dpiA – Transcriptional regulatory protein DpiA in Escherichia coli [P0AEF4]

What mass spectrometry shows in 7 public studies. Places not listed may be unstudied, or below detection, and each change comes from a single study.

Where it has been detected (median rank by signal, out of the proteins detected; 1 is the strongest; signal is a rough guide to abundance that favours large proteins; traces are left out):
- cultured cells; no. 1600 of 2500 (4 studies, 1400 to 1800)
- cultured cells (Escherichia coli with Escherichia virus T7); no. 1900 of 2700 (1 study)

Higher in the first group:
- biofilms of Escherichia coli strain Ec223 | TMN vs water control | 2.2-fold (n=4)
- Escherichia coli BW25113 cells grown anaerobically in LB with nitrate | tusA deletion vs wild type | quantified only in ΔtusA (n=3)

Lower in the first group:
- uropathogenic Escherichia coli CFT073 cells grown in MOPS glucose minimal medium | aerobic vs anaerobic growth, wild type | 3-fold (n=3)